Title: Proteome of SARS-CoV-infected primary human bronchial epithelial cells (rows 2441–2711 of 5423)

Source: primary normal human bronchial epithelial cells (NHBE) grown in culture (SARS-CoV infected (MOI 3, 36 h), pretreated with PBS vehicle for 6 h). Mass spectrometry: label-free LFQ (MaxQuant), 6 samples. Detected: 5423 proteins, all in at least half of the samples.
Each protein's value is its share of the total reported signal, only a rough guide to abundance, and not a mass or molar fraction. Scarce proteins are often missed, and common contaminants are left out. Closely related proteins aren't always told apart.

- MLEC Malectin — 25 ppm
- GSTT1 Glutathione S-transferase theta-1 — 25 ppm, seen in 5 of 6
- NECTIN1 Nectin-1 — 25 ppm
- NDUFAF2 NADH dehydrogenase [ubiquinone] 1 alpha subcomplex assembly factor 2 — 25 ppm
- ANO6 Anoctamin-6 — 25 ppm
- MAN2A1 Alpha-mannosidase 2 — 25 ppm
- RNPS1 RNA-binding protein with serine-rich domain 1 — 25 ppm
- ZFPL1 Zinc finger protein-like 1 — 25 ppm
- PPP1R8 Nuclear inhibitor of protein phosphatase 1 — 25 ppm
- SNAP29 Synaptosomal-associated protein 29 — 25 ppm
- DPM1 Dolichol-phosphate mannosyltransferase subunit 1 — 25 ppm
- CTPS2 CTP synthase 2 — 25 ppm
- PLXNA1 Plexin-A1 — 25 ppm
- ARHGAP35 Rho GTPase-activating protein 35 — 25 ppm
- TOR4A Torsin-4A — 25 ppm
- EFL1 Elongation factor-like GTPase 1 — 25 ppm
- TPRG1L Tumor protein p63-regulated gene 1-like protein — 25 ppm
- LSM12 Protein LSM12 — 24 ppm
- GULP1 PTB domain-containing engulfment adapter protein 1 — 24 ppm
- SLC33A1 Acetyl-coenzyme A transporter 1 — 24 ppm
- EHBP1 EH domain-binding protein 1 — 24 ppm
- FAM50A/FAM50B Protein FAM50A — 24 ppm
- SCD5 Stearoyl-CoA desaturase 5 — 24 ppm
- NPM3 Nucleoplasmin-3 — 24 ppm
- PLP2 Proteolipid protein 2 — 24 ppm
- BRCC3 Lys-63-specific deubiquitinase BRCC36 — 24 ppm
- CDCP1 CUB domain-containing protein 1 — 24 ppm
- NPEPL1 Probable aminopeptidase NPEPL1 — 24 ppm
- ASAP2 Arf-GAP with SH3 domain, ANK repeat and PH domain-containing protein 2 — 24 ppm
- GFM1 Elongation factor G, mitochondrial — 24 ppm
- XPO7 Exportin-7 — 24 ppm
- ARFIP2 Arfaptin-2 — 24 ppm
- TMX1 Thioredoxin-related transmembrane protein 1 — 24 ppm
- CIAO2B Cytosolic iron-sulfur assembly component 2B — 24 ppm
- ATP1B1 Sodium/potassium-transporting ATPase subunit beta-1 — 24 ppm
- MAP1B Microtubule-associated protein 1B — 24 ppm
- MPP7 MAGUK p55 subfamily member 7 — 24 ppm
- COMMD9 COMM domain-containing protein 9 — 24 ppm
- PLCH2 1-phosphatidylinositol 4,5-bisphosphate phosphodiesterase eta-2 — 24 ppm
- USP47 Ubiquitin carboxyl-terminal hydrolase 47 — 24 ppm
- TRNT1 CCA tRNA nucleotidyltransferase 1, mitochondrial — 24 ppm
- FOXK1 Forkhead box protein K1 — 24 ppm
- TBC1D10B TBC1 domain family member 10B — 24 ppm
- ASMTL Probable bifunctional dTTP/UTP pyrophosphatase/methyltransferase protein — 24 ppm
- PREB Guanine nucleotide-exchange factor SEC12 — 24 ppm
- THUMPD1 THUMP domain-containing protein 1 — 24 ppm
- TNFAIP2 Tumor necrosis factor alpha-induced protein 2 — 24 ppm
- DENND10/DENND10P1 DENN domain-containing protein 10 — 24 ppm
- CDK18 Cyclin-dependent kinase 18 — 24 ppm
- SEC62 Translocation protein SEC62 — 24 ppm
- LARP4 La-related protein 4 — 24 ppm
- TOM1L1 TOM1-like protein 1 — 24 ppm
- HEATR1 HEAT repeat-containing protein 1 — 24 ppm
- BIRC6 Dual E2 ubiquitin-conjugating enzyme/E3 ubiquitin-protein ligase BIRC6 — 24 ppm
- SART1 U4/U6.U5 tri-snRNP-associated protein 1 — 24 ppm
- SRPRB Signal recognition particle receptor subunit beta — 24 ppm
- PFDN1 Prefoldin subunit 1 — 24 ppm
- PATJ InaD-like protein — 24 ppm
- FLAD1 FAD synthase — 24 ppm
- SEC24A Protein transport protein Sec24A — 24 ppm
- RGS10 Regulator of G-protein signaling 10 — 24 ppm
- COPS8 COP9 signalosome complex subunit 8 — 24 ppm
- IPO9 Importin-9 — 24 ppm
- CLPX ATP-dependent clpX-like chaperone, mitochondrial — 24 ppm
- UBXN6 UBX domain-containing protein 6 — 24 ppm
- GNA13 Guanine nucleotide-binding protein subunit alpha-13 — 24 ppm
- MIA2 Melanoma inhibitory activity protein 2 — 24 ppm
- SERPINB9 Serpin B9 — 24 ppm
- RBM3 RNA-binding protein 3 — 24 ppm
- NOC3L Nucleolar complex protein 3 homolog — 24 ppm
- REEP3 Receptor expression-enhancing protein 3 — 23 ppm
- GNL1 Guanine nucleotide-binding protein-like 1 — 23 ppm
- EXOC2 Exocyst complex component 2 — 23 ppm
- DAPP1 Dual adapter for phosphotyrosine and 3-phosphotyrosine and 3-phosphoinositide — 23 ppm
- MRPS22 Small ribosomal subunit protein mS22 — 23 ppm
- ASNS Asparagine synthetase [glutamine-hydrolyzing] — 23 ppm
- CASP6 Caspase-6 — 23 ppm
- NOP2 28S rRNA (cytosine(4447)-C(5))-methyltransferase — 23 ppm
- MRPS7 Small ribosomal subunit protein uS7m — 23 ppm
- H2BC21/H2BC3/H2BC17/… Histone H2B type 2-E — 23 ppm
- TRAPPC8 Trafficking protein particle complex subunit 8 — 23 ppm
- OCLN Occludin — 23 ppm
- TPBG Trophoblast glycoprotein — 23 ppm
- NCBP1 Nuclear cap-binding protein subunit 1 — 23 ppm
- DYNLT1 Dynein light chain Tctex-type 1 — 23 ppm
- NRBF2 Nuclear receptor-binding factor 2 — 23 ppm
- ITPK1 Inositol-tetrakisphosphate 1-kinase — 23 ppm
- SRC Proto-oncogene tyrosine-protein kinase Src — 23 ppm
- ALDH3A1 Aldehyde dehydrogenase, dimeric NADP-preferring — 23 ppm
- IVD Isovaleryl-CoA dehydrogenase, mitochondrial — 23 ppm
- RABGGTB Geranylgeranyl transferase type-2 subunit beta — 23 ppm
- SLC25A11 Mitochondrial 2-oxoglutarate/malate carrier protein — 23 ppm
- SLC27A4 Long-chain fatty acid transport protein 4 — 23 ppm
- EI24 Etoposide-induced protein 2.4 homolog — 23 ppm
- CBL E3 ubiquitin-protein ligase CBL — 23 ppm
- POLR2B DNA-directed RNA polymerase II subunit RPB2 — 23 ppm
- PCLO Protein piccolo — 23 ppm
- WDR43 WD repeat-containing protein 43 — 23 ppm
- RPF2 Ribosome production factor 2 homolog — 23 ppm
- NIF3L1 NIF3-like protein 1 — 23 ppm
- FAM184B Protein FAM184B — 23 ppm
- CLN5 Bis(monoacylglycero)phosphate synthase CLN5 — 23 ppm
- MAGT1 Dolichyl-diphosphooligosaccharide--protein glycosyltransferase subunit MAGT1 — 23 ppm
- PIGS GPI-anchor transamidase component PIGS — 23 ppm
- MOV10 Helicase MOV-10 — 23 ppm
- NDUFC2/NDUFC2-KCTD14 NADH dehydrogenase [ubiquinone] 1 subunit C2 — 23 ppm
- TSNAX Translin-associated protein X — 23 ppm
- TOP2B DNA topoisomerase 2-beta — 23 ppm
- SON Protein SON — 23 ppm
- PIGT GPI-anchor transamidase component PIGT — 23 ppm
- SLC25A10 Mitochondrial dicarboxylate carrier — 23 ppm
- RPA2 Replication protein A 32 kDa subunit — 23 ppm
- EIPR1 EARP and GARP complex-interacting protein 1 — 23 ppm
- TACO1 Translational activator of cytochrome c oxidase 1 — 23 ppm
- PDPK1/PDPK2P 3-phosphoinositide-dependent protein kinase 1 — 23 ppm
- ZNF326 DBIRD complex subunit ZNF326 — 23 ppm
- NLRP10 NACHT, LRR and PYD domains-containing protein 10 — 23 ppm
- HNRNPLL Heterogeneous nuclear ribonucleoprotein L-like — 22 ppm
- TSFM Elongation factor Ts, mitochondrial — 22 ppm
- LNPK Endoplasmic reticulum junction formation protein lunapark — 22 ppm
- NCK2 Cytoplasmic protein NCK2 — 22 ppm
- SLC12A4 Solute carrier family 12 member 4 — 22 ppm
- SMAP1 Stromal membrane-associated protein 1 — 22 ppm
- RAB27B Ras-related protein Rab-27B — 22 ppm
- MIX23 Protein MIX23 — 22 ppm
- WDR47 WD repeat-containing protein 47 — 22 ppm
- TXN2 Thioredoxin, mitochondrial — 22 ppm
- CFAP47 Cilia- and flagella-associated protein 47 — 22 ppm
- RAP2B Ras-related protein Rap-2b — 22 ppm
- CPPED1 Serine/threonine-protein phosphatase CPPED1 — 22 ppm
- TSTD1 Thiosulfate:glutathione sulfurtransferase — 22 ppm
- TMPRSS11E Transmembrane protease serine 11E — 22 ppm
- EIF1AD Probable RNA-binding protein EIF1AD — 22 ppm
- PEF1 Peflin — 22 ppm
- FAM114A2 Protein FAM114A2 — 22 ppm
- SOAT1 Sterol O-acyltransferase 1 — 22 ppm
- BAX Apoptosis regulator BAX — 22 ppm
- NEDD4 E3 ubiquitin-protein ligase NEDD4 — 22 ppm
- STK39 STE20/SPS1-related proline-alanine-rich protein kinase — 22 ppm
- RBM15 RNA-binding protein 15 — 22 ppm
- SNX27 Sorting nexin-27 — 22 ppm
- MIPEP Mitochondrial intermediate peptidase — 22 ppm
- IMPA1 Inositol monophosphatase 1 — 22 ppm
- GABARAPL2 Gamma-aminobutyric acid receptor-associated protein-like 2 — 22 ppm
- NUP88 Nuclear pore complex protein Nup88 — 22 ppm
- SACM1L Phosphatidylinositol-3-phosphatase SAC1 — 22 ppm
- TPM2 Tropomyosin beta chain — 22 ppm
- MTMR6 Phosphatidylinositol-3,5-bisphosphate 3-phosphatase MTMR6 — 22 ppm
- ZDHHC5 Palmitoyltransferase ZDHHC5 — 22 ppm
- NT5DC2 5'-nucleotidase domain-containing protein 2 — 22 ppm
- CAPN7 Calpain-7 — 22 ppm
- CYSRT1 Cysteine-rich tail protein 1 — 22 ppm
- GRIPAP1 GRIP1-associated protein 1 — 22 ppm
- TRIM5 Tripartite motif-containing protein 5 — 22 ppm
- ELP1 Elongator complex protein 1 — 22 ppm
- MRPS23 Small ribosomal subunit protein mS23 — 22 ppm
- PHACTR4 Phosphatase and actin regulator 4 — 22 ppm
- EIF2B2 Translation initiation factor eIF2B subunit beta — 21 ppm
- H1-5 Histone H1.5 — 21 ppm
- PIK3R4 Phosphoinositide 3-kinase regulatory subunit 4 — 21 ppm
- GSDMC Gasdermin-C — 21 ppm
- CLPB Mitochondrial disaggregase — 21 ppm
- CNOT2 CCR4-NOT transcription complex subunit 2 — 21 ppm
- TEP1 Telomerase protein component 1 — 21 ppm
- STBD1 Starch-binding domain-containing protein 1 — 21 ppm
- FAM91A1 Protein FAM91A1 — 21 ppm
- RPL26L1 Ribosomal protein uL24-like — 21 ppm
- HIBADH 3-hydroxyisobutyrate dehydrogenase, mitochondrial — 21 ppm
- WDR33 pre-mRNA 3' end processing protein WDR33 — 21 ppm
- MACROH2A2 Core histone macro-H2A.2 — 21 ppm
- SRSF5 Serine/arginine-rich splicing factor 5 — 21 ppm
- OS9 Protein OS-9 — 21 ppm
- UEVLD Ubiquitin-conjugating enzyme E2 variant 3 — 21 ppm
- NUP160 Nuclear pore complex protein Nup160 — 21 ppm
- CBFB Core-binding factor subunit beta — 21 ppm
- CDK6 Cyclin-dependent kinase 6 — 21 ppm
- BAD Bcl2-associated agonist of cell death — 21 ppm
- HTT Huntingtin — 21 ppm
- VPS26B Vacuolar protein sorting-associated protein 26B — 21 ppm
- RAB8B Ras-related protein Rab-8B — 21 ppm
- STK38L Serine/threonine-protein kinase 38-like — 21 ppm
- DOHH Deoxyhypusine hydroxylase — 21 ppm
- EIF2B5 Translation initiation factor eIF2B subunit epsilon — 21 ppm
- UBE2G1 Ubiquitin-conjugating enzyme E2 G1 — 21 ppm
- MICALL2 MICAL-like protein 2 — 21 ppm
- CCDC9 Coiled-coil domain-containing protein 9 — 21 ppm
- SERPINE2 Glia-derived nexin — 21 ppm
- ACSL4 Long-chain-fatty-acid--CoA ligase 4 — 21 ppm
- RBM12B RNA-binding protein 12B — 21 ppm
- REXO2 Oligoribonuclease, mitochondrial — 21 ppm
- MICAL1 [F-actin]-monooxygenase MICAL1 — 21 ppm
- SRA1 Steroid receptor RNA activator 1 — 21 ppm
- MAP3K20 Mitogen-activated protein kinase kinase kinase 20 — 21 ppm
- RAB35 Ras-related protein Rab-35 — 21 ppm
- MRPL12 Large ribosomal subunit protein bL12m — 21 ppm
- UBAP1 Ubiquitin-associated protein 1 — 21 ppm
- CLASP2 CLIP-associating protein 2 — 21 ppm
- CPSF1 Cleavage and polyadenylation specificity factor subunit 1 — 21 ppm
- COG7 Conserved oligomeric Golgi complex subunit 7 — 21 ppm
- GRWD1 Glutamate-rich WD repeat-containing protein 1 — 21 ppm
- GRB7 Growth factor receptor-bound protein 7 — 21 ppm
- NIPSNAP3A Protein NipSnap homolog 3A — 21 ppm
- MRPL39 Large ribosomal subunit protein mL39 — 21 ppm
- FCHO2 F-BAR domain only protein 2 — 21 ppm
- SUPT5H Transcription elongation factor SPT5 — 21 ppm
- MAPKAPK2 MAP kinase-activated protein kinase 2 — 21 ppm
- BCAM Basal cell adhesion molecule — 21 ppm
- TACC1 Transforming acidic coiled-coil-containing protein 1 — 21 ppm
- STAP2 Signal-transducing adaptor protein 2 — 21 ppm
- ECE1 Endothelin-converting enzyme 1 — 21 ppm
- ITGB8 Integrin beta-8 — 21 ppm
- DDAH2 Putative hydrolase DDAH2 — 21 ppm
- VPS33B Vacuolar protein sorting-associated protein 33B — 21 ppm
- SCRN2 Secernin-2 — 21 ppm
- RAB22A Ras-related protein Rab-22A — 21 ppm
- RHOT2 Mitochondrial Rho GTPase 2 — 21 ppm
- SRXN1 Sulfiredoxin-1 — 21 ppm
- CCN1 CCN family member 1 — 21 ppm
- SPATS2 Spermatogenesis-associated serine-rich protein 2 — 21 ppm
- VPS18 Vacuolar protein sorting-associated protein 18 homolog — 21 ppm
- PRPSAP1 Phosphoribosyl pyrophosphate synthase-associated protein 1 — 21 ppm
- RPL38 Large ribosomal subunit protein eL38 — 20 ppm
- MRPL3 Large ribosomal subunit protein uL3m — 20 ppm
- CDS2 Phosphatidate cytidylyltransferase 2 — 20 ppm
- NOL6 Nucleolar protein 6 — 20 ppm
- OGFR Opioid growth factor receptor — 20 ppm
- VPS33A Vacuolar protein sorting-associated protein 33A — 20 ppm
- CTSV Cathepsin L2 — 20 ppm
- PRCP Lysosomal Pro-X carboxypeptidase — 20 ppm
- LAMC1 Laminin subunit gamma-1 — 20 ppm
- PRPF40A Pre-mRNA-processing factor 40 homolog A — 20 ppm
- BPNT2 Golgi-resident adenosine 3',5'-bisphosphate 3'-phosphatase — 20 ppm
- MRPS11 Small ribosomal subunit protein uS11m — 20 ppm
- SMARCA4 SWI/SNF-related matrix-associated actin-dependent regulator of chromatin subfamily A member 4 — 20 ppm
- LRSAM1 E3 ubiquitin-protein ligase LRSAM1 — 20 ppm
- REL Proto-oncogene c-Rel — 20 ppm
- RPL22L1 Ribosomal protein eL22-like — 20 ppm
- RUFY1 RUN and FYVE domain-containing protein 1 — 20 ppm
- SNRPF Small nuclear ribonucleoprotein F — 20 ppm
- AEBP1 Adipocyte enhancer-binding protein 1 — 20 ppm
- EIF4G3 Eukaryotic translation initiation factor 4 gamma 3 — 20 ppm
- TBC1D9B TBC1 domain family member 9B — 20 ppm
- ANO10 Anoctamin-10 — 20 ppm
- KDSR 3-ketodihydrosphingosine reductase — 20 ppm
- PRKD2 Serine/threonine-protein kinase D2 — 20 ppm
- MRPS9 Small ribosomal subunit protein uS9m — 20 ppm
- ACTR1B Beta-centractin — 20 ppm
- CHTOP Chromatin target of PRMT1 protein — 20 ppm
- WARS2 Tryptophan--tRNA ligase, mitochondrial — 20 ppm
- PDHX Pyruvate dehydrogenase protein X component, mitochondrial — 20 ppm
- TAP2 Antigen peptide transporter 2 — 20 ppm
- PPCS Phosphopantothenate--cysteine ligase — 20 ppm
- HSBP1 Heat shock factor-binding protein 1 — 20 ppm
- ANKHD1 Ankyrin repeat and KH domain-containing protein 1 — 20 ppm
- HOOK1 Protein Hook homolog 1 — 20 ppm
- SNX5 Sorting nexin-5 — 20 ppm
- MRPS35 Small ribosomal subunit protein mS35 — 20 ppm
- DNAJA3 DnaJ homolog subfamily A member 3, mitochondrial — 20 ppm
- UTRN Utrophin — 20 ppm
- CCDC85C Coiled-coil domain-containing protein 85C — 20 ppm
- MTHFD2 Bifunctional methylenetetrahydrofolate dehydrogenase/cyclohydrolase, mitochondrial — 20 ppm
- MRPS25 Small ribosomal subunit protein mS25 — 20 ppm
- GTF2F1 General transcription factor IIF subunit 1 — 20 ppm
- CPSF7 Cleavage and polyadenylation specificity factor subunit 7 — 20 ppm
- USP39 Ubiquitin carboxyl-terminal hydrolase 39 — 20 ppm
- KIF2A Kinesin-like protein KIF2A — 20 ppm
- YIPF5 Protein YIPF5 — 19 ppm
- NIP7 60S ribosome subunit biogenesis protein NIP7 homolog — 19 ppm
- CDK5RAP3 CDK5 regulatory subunit-associated protein 3 — 19 ppm
- MRE11 Double-strand break repair protein MRE11 — 19 ppm
- CSTF3 Cleavage stimulation factor subunit 3 — 19 ppm